Title: HexCer 18:0;O3/24:0

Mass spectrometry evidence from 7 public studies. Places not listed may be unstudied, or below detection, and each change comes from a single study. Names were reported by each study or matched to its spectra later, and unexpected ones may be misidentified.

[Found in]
• MIA PaCa-2 cells (Homo sapiens): 1 study
• dorsolateral prefrontal cortex (Homo sapiens): 1 study
• liver (Mus musculus): 1 study
• bone marrow-derived macrophages (Mus musculus): 1 study
• kidney (Rattus norvegicus): 1 study

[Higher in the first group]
• lauric acid-rich diet vs normal chow, both with vehicle [plasma of female mice with experimental autoimmune encephalomyelitis]: 1.6-fold (n=9)

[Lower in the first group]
• LPS plus IFNγ vs untreated [bone marrow-derived macrophages from mice]: 1.7-fold (n=4)
• Alport syndrome vs healthy control [urine of adult human donors]: 2.1-fold (n=20)
• diabetic kidney disease vs healthy control [urine of adult human donors]: 2.1-fold (n=15)